Saccharomyces cerevisiae PPM2 (tRNA wybutosine-synthesizing protein 4)

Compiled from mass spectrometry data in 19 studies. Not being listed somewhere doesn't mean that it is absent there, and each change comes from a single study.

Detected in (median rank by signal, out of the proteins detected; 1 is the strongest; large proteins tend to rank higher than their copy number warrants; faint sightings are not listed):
- cultured cells	no. 2200 of 4000 (15 studies, middle half 1900 to 2400)

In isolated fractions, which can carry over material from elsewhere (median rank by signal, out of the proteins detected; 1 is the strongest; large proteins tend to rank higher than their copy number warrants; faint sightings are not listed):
- cultured cells, ribosomes	no. 460 of 1900 (1 study)

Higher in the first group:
- Saccharomyces cerevisiae cells; 42 °C for 60 min vs 25 °C, wild type: 4x (n=3)
- Saccharomyces cerevisiae anchor-away strain cells; 42 °C for 30 min vs 25 °C, control strain: 4.4x (n=3)
- Saccharomyces cerevisiae anchor-away strain cells; 42 °C for 30 min vs 25 °C, Hsf1-depleted Msn2/4-deleted cells: 7.7x (n=3)
- exponentially growing Saccharomyces cerevisiae W303 cells in YEPD medium at 25 °C; ubc4 deletion vs wild type: 1.3x (n=3)

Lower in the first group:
- wild-type Saccharomyces cerevisiae cells grown in SCD medium; tunicamycin (4 h) vs untreated: 3.1x (n=4)
- wild-type Saccharomyces cerevisiae cells grown in SCD medium; tunicamycin (4 h) vs untreated, in rpn4 deletion cells: 2.4x (n=4)
- soluble fraction of Saccharomyces cerevisiae cultures; 46 °C for 10 min vs 25 °C: quantified only in 25 °C (n=3)
- soluble fraction of Saccharomyces cerevisiae cultures; 46 °C for 30 min vs 25 °C: quantified only in 25 °C (n=3)
- Saccharomyces cerevisiae cells; 42 °C for 60 min vs 25 °C, Hsf1-depleted Msn2/4-deleted cells: quantified only in Mutant soluble 25C (n=3)
- Saccharomyces cerevisiae cells; 37 °C for 60 min vs 25 °C, Hsf1-depleted Msn2/4-deleted cells: quantified only in Mutant soluble 25C (n=3)